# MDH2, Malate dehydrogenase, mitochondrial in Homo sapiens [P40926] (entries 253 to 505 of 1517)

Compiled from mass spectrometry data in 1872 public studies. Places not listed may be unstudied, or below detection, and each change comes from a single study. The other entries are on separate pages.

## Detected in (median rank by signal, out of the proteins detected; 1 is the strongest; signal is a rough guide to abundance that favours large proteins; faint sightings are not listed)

NB1 cells [#86 of 8300 (2 studies, 66 to 110)]
HPB-ALL cells [#54 of 3200 (1 study)]
intrahepatic cholangiocarcinoma cell lines [#49 of 2700 (1 study)]
placenta [#38 of 1600 (3 studies, 36 to 62)]
iPSC-derived midbrain dopaminergic neurons [#78 of 6800 (2 studies, 38 to 120)]
medulloblastoma tumor [#87 of 8300 (1 study)]
OCI-AML3 cells [#63 of 4300 (3 studies, 39 to 69)]
SiHa cells (Homo sapiens with Human papillomavirus type 16) [#60 of 3900 (1 study)]
lung adenocarcinoma cells [#72 of 5600 (3 studies, 47 to 110)]
CD4+CCR6+ T cells [#68 of 5000 (1 study)]
glioblastoma [#56 of 3400 (8 studies, middle half 48 to 79)]
A549-ACE2 cells (Homo sapiens with Severe acute respiratory syndrome-related coronavirus) [#73 of 5700 (1 study)]
SeAx cells [#57 of 3500 (1 study)]
metastatic pancreatic ductal adenocarcinoma tumor [#81 of 7000 (1 study)]
PEO1 cells [#77 of 6300 (1 study)]
C1R cells [#46 of 2200 (1 study)]
SU-DIPGXIII cells [#50 of 2600 (1 study)]
NLF cells [#59 of 3600 (1 study)]
iPSC-derived astrocytes (Homo sapiens with JC polyomavirus) [#86 of 7600 (1 study)]
peripheral blood leukocytes [#63 of 4100 (1 study)]
UPMD2 cells [#56 of 3200 (1 study)]
HSMM-C3 cells [#64 of 4100 (1 study)]
Capan-2 cells [#49 of 2400 (3 studies, 37 to 50)]
iPSC-derived astrocytes [#82 of 6800 (4 studies, 17 to 130)]
H1975 cells [#55 of 3000 (1 study)]
Mast97 cells [#94 of 8700 (1 study)]
CuFi-5 cells [#61 of 3700 (1 study)]
cortical organoids [#70 of 4800 (5 studies, 13 to 240)]
pancreatic duct-like organoids [#72 of 5200 (2 studies, 60 to 85)]
ALL-SIL cells [#58 of 3300 (1 study)]
ReN-derived astrocytes [#49 of 2300 (1 study)]
bone marrow plasma cells [#72 of 4900 (2 studies, 68 to 75)]
AML blasts [#78 of 5800 (2 studies, 76 to 79)]
A549-ACE2 cells (Homo sapiens with Severe acute respiratory syndrome coronavirus 2) [#77 of 5700 (3 studies, 56 to 230)]
NCH82 cells [#52 of 2600 (1 study)]
fibroblasts (Homo sapiens with human cytomegalovirus) [#83 of 6600 (1 study)]
sperm [#52 of 2600 (9 studies, middle half 43 to 93)]
HMy2.C1R cells [#90 of 7700 (1 study)]
BT40 cells [#70 of 4600 (1 study)]
imBMEP-A cells [#61 of 3500 (1 study)]
SK-N-BE(2) cells (Homo sapiens with Human alphaherpesvirus 3) [#77 of 5600 (1 study)]
786-O cells [#34 of 1100 (4 studies, 13 to 100)]
UMRC-2 cells [#51 of 2400 (1 study)]
Hs 766T cells [#51 of 2400 (2 studies, 41 to 61)]
PL45 cells [#52 of 2500 (1 study)]
glioma stem cells [#88 of 7000 (3 studies, 42 to 120)]
HEK293T cells (Homo sapiens with Human immunodeficiency virus 2) [#30 of 820 (1 study)]
Huh7 cells [#87 of 6900 (13 studies, middle half 49 to 120)]
H292 cells [#43 of 1700 (1 study)]
MUTZ-3 cells [#68 of 4200 (1 study)]
metastatic tumor [#48 of 2100 (1 study)]
acute myeloid leukemia cells [#69 of 4300 (1 study)]
intestinal organoid monolayers (Homo sapiens with microbial community) [#84 of 6300 (1 study)]
skeletal muscle fibers [#49 of 2200 (7 studies, 29 to 290)]
SaOS-2 cells [#78 of 5400 (2 studies, 74 to 81)]
hepatocyte spheroids [#60 of 3200 (3 studies, 45 to 120)]
2102Ep cells [#60 of 3200 (1 study)]
ventricular zone [#54 of 2600 (1 study)]
Expi293F cells [#62 of 3400 (1 study)]
HepG2 cells [#80 of 5700 (22 studies, middle half 46 to 90)]
A549 cells (Homo sapiens with Influenza B virus) [#78 of 5300 (1 study)]
U251 cells [#79 of 5400 (3 studies, 76 to 160)]
intervertebral disc (Homo sapiens with Mycobacterium tuberculosis) [#40 of 1400 (1 study)]
ABC-1 cells [#62 of 3300 (1 study)]
SCaBER cells [#79 of 5400 (1 study)]
tumor [#85 of 6200 (1 study)]
HCT116 cells [#77 of 5100 (34 studies, middle half 64 to 130)]
naive B cells [#62 of 3300 (2 studies, 50 to 74)]
high-grade glioma [#64 of 3500 (2 studies, 42 to 85)]
MAST109 cells [#100 of 8700 (1 study)]
embryonic stem cells [#91 of 7100 (6 studies, 35 to 600)]
liver [#74 of 4700 (21 studies, middle half 62 to 120)]
Jurkat cells [#78 of 5000 (20 studies, middle half 55 to 110)]
HPAF-II cells [#57 of 2700 (3 studies, 50 to 66)]
liver sinusoidal endothelial cells [#91 of 6800 (1 study)]
U-937 cells [#77 of 4900 (7 studies, 24 to 100)]
OECM-1 cells [#90 of 6700 (1 study)]
endothelial colony forming cells [#100 of 8300 (1 study)]
cardiac endothelial cells [#100 of 8400 (1 study)]
prefrontal cortex [#45 of 1600 (3 studies, 40 to 49)]
THP-1 macrophages [#63 of 3200 (11 studies, middle half 58 to 92)]
BeWo b30 cells [#71 of 4000 (1 study)]
NT2 cells [#88 of 6100 (2 studies, 87 to 88)]
liver endothelial cells [#100 of 8400 (1 study)]
SF188 cells [#59 of 2800 (1 study)]
paraganglioma [#66 of 3500 (1 study)]
astrocytes (Homo sapiens with Human immunodeficiency virus 1 with Severe acute respiratory syndrome coronavirus 2) [#84 of 5600 (1 study)]
HT-1080 cells [#80 of 5000 (5 studies, 46 to 140)]
HepAD38 cells [#75 of 4400 (1 study)]
HFF-1 cells (Homo sapiens with Human betaherpesvirus 5) [#81 of 5100 (1 study)]
blood outgrowth endothelial cells [#100 of 8300 (1 study)]
THP-1 cells (Homo sapiens with Mycobacterium marinum) [#63 of 3100 (1 study)]
H1944 cells [#59 of 2700 (1 study)]
AGS cells [#83 of 5300 (3 studies, 61 to 110)]
HFFF-TERT fibroblasts (Homo sapiens with Human betaherpesvirus 5) [#96 of 7000 (2 studies, 89 to 100)]
valve interstitial cells [#100 of 7600 (1 study)]
brainstem organoids [#63 of 3000 (1 study)]
skeletal muscle [#53 of 2100 (17 studies, middle half 40 to 80)]
type 1 skeletal muscle fibers [#50 of 1900 (1 study)]
HCC827 cells [#78 of 4500 (2 studies, 54 to 100)]
hepatocytes [#69 of 3500 (7 studies, 43 to 110)]
U2OS cells [#80 of 4800 (20 studies, middle half 61 to 150)]
Merkel cell carcinoma xenograft tumor (Homo sapiens with Mus musculus) [#120 of 11000 (1 study)]
U-87 MG cells [#84 of 5200 (4 studies, 21 to 490)]
prostate tumor xenograft [#45 of 1500 (1 study)]
Calu-3 cells [#100 of 7400 (2 studies, 92 to 110)]
type 2 skeletal muscle fibers [#51 of 1900 (1 study)]
LS174T cells [#80 of 4700 (2 studies, 51 to 110)]
pancreatic β-like cell spheroids [#57 of 2400 (1 study)]
143B cells [#79 of 4500 (1 study)]
intestinal epithelial cell monolayers [#87 of 5500 (1 study)]
LN-229 cells [#52 of 2000 (2 studies, 33 to 72)]
pancreatic islets [#81 of 4700 (3 studies, 34 to 93)]
293T cells [#87 of 5400 (2 studies, 51 to 120)]
SW480 and SW620 cells [#72 of 3700 (1 study)]
A549 cells [#94 of 6100 (32 studies, middle half 68 to 130)]
ACH-3P cells [#61 of 2600 (1 study)]
JHOC-5 cells [#100 of 6900 (2 studies, 63 to 140)]
gingival epithelial cells [#41 of 1100 (1 study)]
iPSC-derived podocytes [#71 of 3400 (1 study)]
JJN-3 cells [#110 of 8400 (1 study)]
iPSC-derived macrophages [#82 of 4500 (4 studies, 28 to 100)]
thyroid gland [#77 of 4000 (3 studies, 33 to 110)]
bone marrow leukemic blasts [#57 of 2200 (1 study)]
kidney tubulointerstitium [#100 of 6800 (1 study)]
neurons [#93 of 5800 (1 study)]
colon goblet cells [#100 of 6800 (1 study)]
bone marrow mesenchymal stromal cells [#86 of 4800 (2 studies, 66 to 100)]
2-cell embryo [#96 of 6100 (1 study)]
RC-K8 cells [#110 of 7800 (1 study)]
bone marrow [#76 of 3800 (2 studies, 60 to 93)]
osteosarcoma cells [#100 of 7100 (1 study)]
colon [#74 of 3500 (10 studies, middle half 65 to 93)]
PANC-1 and stellate cell co-culture [#58 of 2200 (1 study)]
HEK293A cells [#82 of 4400 (1 study)]
pancreatic neuroendocrine neoplasm [#100 of 7000 (1 study)]
hTERT-BJ-5ta fibroblasts [#60 of 2300 (1 study)]
cultured breast cell line [#100 of 6900 (1 study)]
pancreatic ductal adenocarcinoma xenograft (Homo sapiens with Mus musculus) [#66 of 2800 (1 study)]
SK-N-SH cells (Homo sapiens with Severe acute respiratory syndrome coronavirus 2) [#85 of 4600 (1 study)]
MCF10A cells [#73 of 3400 (11 studies, middle half 62 to 96)]
premotor cortex [#76 of 3700 (1 study)]
hESC-derived organoids [#110 of 7200 (1 study)]
lung endothelial cells [#120 of 8500 (1 study)]
dental pulp stem cells [#83 of 4400 (1 study)]
H9 embryonic stem cells [#85 of 4600 (1 study)]
HFFF2 cells (Homo sapiens with Human betaherpesvirus 5) [#100 of 6800 (1 study)]
MNT-1 cells [#96 of 5800 (2 studies, 66 to 130)]
A431 cells [#100 of 6200 (4 studies, 32 to 140)]
differentiated neural progenitor cells [#98 of 5900 (1 study)]
KARPAS-45 cells [#74 of 3400 (1 study)]
MOLM-13 cells [#89 of 4800 (4 studies, 60 to 110)]
pancreas [#65 of 2600 (7 studies, 11 to 300)]
HEL cells [#95 of 5500 (1 study)]
HT-29 cells [#110 of 7100 (6 studies, 72 to 190)]
neuroepithelial stem cells [#73 of 3200 (1 study)]
astrocytes (Homo sapiens with Severe acute respiratory syndrome coronavirus 2) [#96 of 5600 (1 study)]
induced pluripotent stem cells [#110 of 7000 (20 studies, middle half 60 to 120)]
RERF-LC-KJ cells [#74 of 3300 (1 study)]
cytotrophoblast progenitor cells [#70 of 2900 (1 study)]
LX-2 cells [#110 of 7300 (2 studies, 60 to 160)]
mammary xenograft tumor (Homo sapiens with Mus musculus) [#120 of 8100 (1 study)]
P12-ICHIKAWA cells [#75 of 3300 (1 study)]
CD4+ CAR-T cells [#93 of 5100 (1 study)]
glioblastoma tumor [#73 of 3100 (1 study)]
MDA-MB-435 cells [#59 of 2000 (1 study)]
A431/CCKBR cells [#78 of 3500 (1 study)]
Flp-In 293 cells [#120 of 7700 (1 study)]
iPSC-derived microglia [#91 of 4800 (4 studies, 41 to 100)]
Huh7 cells (Homo sapiens with MERS coronavirus) [#110 of 6900 (1 study)]
NCI-H838 cells [#74 of 3100 (1 study)]
PC-3 cells [#100 of 5800 (10 studies, middle half 73 to 120)]
Calu-3 cells (Homo sapiens with Severe acute respiratory syndrome coronavirus 2) [#110 of 7400 (4 studies, 78 to 290)]
epidermal keratinocytes [#72 of 2900 (3 studies, 29 to 170)]
colon organoids [#77 of 3300 (3 studies, 58 to 110)]
HCCLM3 cells [#100 of 5800 (1 study)]
kidney tubules [#94 of 5000 (1 study)]
cancer cell lines [#110 of 6900 (2 studies, 77 to 150)]
induced regulatory T cells [#79 of 3500 (1 study)]
double-positive cells [#100 of 5800 (1 study)]
air-liquid interface bronchial epithelial cultures (Homo sapiens with Rhinovirus C) [#59 of 1900 (1 study)]
olfactory neuroepithelial cells [#73 of 2900 (1 study)]
CD4+ T cells [#70 of 2700 (5 studies, 57 to 96)]
HGEK-16 gingival keratinocytes (Homo sapiens with Aggregatibacter aphrophilus with Aggregatibacter actinomycetemcomitans) [#78 of 3300 (1 study)]
colon mucosa [#83 of 3700 (4 studies, 39 to 97)]
glioblastoma stem cells [#74 of 2900 (2 studies, 52 to 95)]
nasal epithelium ALI culture (Homo sapiens with Severe acute respiratory syndrome coronavirus 2) [#90 of 4300 (1 study)]
T cells [#84 of 3700 (7 studies, 35 to 220)]
CD3+ T cells [#77 of 3100 (1 study)]
H226 cells [#78 of 3100 (1 study)]
bladder cancer cell lines [#97 of 4900 (1 study)]
exocrine pancreas parenchyma [#69 of 2500 (1 study)]
A549 cells (Homo sapiens with Severe acute respiratory syndrome coronavirus 2) [#89 of 4100 (4 studies, 68 to 110)]
CD8+ T cells [#64 of 2100 (5 studies, 27 to 120)]
mature monocyte-derived dendritic cells (Homo sapiens with human herpesvirus 1) [#86 of 3800 (1 study)]
brainstem [#89 of 4000 (1 study)]
aortic smooth muscle cells [#100 of 5300 (1 study)]
liver microtissues [#51 of 1300 (1 study)]
HPAC cells [#69 of 2400 (3 studies, 58 to 78)]
KG-1a cells [#110 of 6000 (1 study)]
placental villi (Homo sapiens with Zika virus) [#80 of 3200 (1 study)]
small intestine epithelium [#42 of 890 (1 study)]
Huh1 cells [#110 of 5900 (2 studies, 53 to 160)]
pericytes [#110 of 6500 (1 study)]
temporal artery [#92 of 4200 (1 study)]
HUVEC-CS cells [#110 of 5900 (1 study)]
ascending colon [#68 of 2300 (1 study)]
brain endothelial cells [#130 of 8500 (1 study)]
ovarian carcinoma [#95 of 4400 (1 study)]
MDA-MB-436 cells [#58 of 1600 (1 study)]
DAOY cells [#110 of 5900 (2 studies, 78 to 140)]
RKO cells [#100 of 5200 (9 studies, middle half 67 to 140)]
A-498 cells [#100 of 5300 (2 studies, 79 to 130)]
iPSC-derived midbrain progenitor cells [#120 of 6700 (1 study)]
melanoma [#120 of 7300 (3 studies, 120 to 230)]
iPSC-derived cardiomyocyte differentiation culture [#96 of 4400 (1 study)]
placental villi [#83 of 3200 (1 study)]
SK-MEL-239 cells [#100 of 4700 (1 study)]
Caco-2 cells (Homo sapiens with Severe acute respiratory syndrome coronavirus 2) [#100 of 5100 (4 studies, 53 to 170)]
osteoblasts [#120 of 7100 (1 study)]
skin organoid epidermis [#120 of 7100 (1 study)]
nasal epithelium ALI culture [#96 of 4300 (1 study)]
HPNE cells [#100 of 4900 (1 study)]
HUVEC [#110 of 6000 (7 studies, 45 to 250)]
MSTO-211H spheroids [#28 of 360 (1 study)]
KGN cells [#94 of 4100 (3 studies, 89 to 230)]
myotubes [#74 of 2500 (3 studies, 61 to 120)]
Huh7 cells (Homo sapiens with Severe acute respiratory syndrome coronavirus 2) [#110 of 5900 (2 studies, 100 to 120)]
LOUCY cells [#89 of 3600 (1 study)]
pancreatic stellate cells [#76 of 2600 (2 studies, 72 to 80)]
iPSC-derived retinal pigment epithelium [#130 of 7600 (1 study)]
astrocytes [#94 of 4000 (3 studies, 68 to 99)]
brain microvascular endothelial cells [#100 of 4900 (5 studies, 87 to 130)]
BLM cells [#130 of 7700 (1 study)]
Purkinje cells [#87 of 3400 (1 study)]
H4 neuroglioma cells [#88 of 3500 (1 study)]
hippocampal graft (Homo sapiens with Mus musculus) [#130 of 7600 (1 study)]
CD34+ bone marrow cells [#96 of 4100 (1 study)]
iPSC-derived myoblasts [#110 of 5700 (1 study)]
cortical neurons [#70 of 2200 (1 study)]
SCC61 cells [#87 of 3300 (1 study)]
cancer-associated fibroblasts [#120 of 6700 (2 studies, 65 to 180)]
LUHMES cells [#100 of 4700 (2 studies, 58 to 150)]
OCI-Ly1 cells [#140 of 7900 (1 study)]
N/TERT keratinocytes [#100 of 4700 (1 study)]
aortic endothelial cells [#120 of 6100 (2 studies)]
kidney endothelial cells [#140 of 8500 (1 study)]
MelJuSo cells [#110 of 5000 (2 studies, 44 to 170)]
NBL-S cells [#95 of 3900 (1 study)]
SNU-387 cells [#120 of 6300 (2 studies, 84 to 160)]
brain organoids (Homo sapiens with Oropouche virus) [#110 of 5200 (1 study)]
tumor-associated macrophages [#100 of 4700 (2 studies, 10 to 200)]
left atrial appendage [#72 of 2200 (1 study)]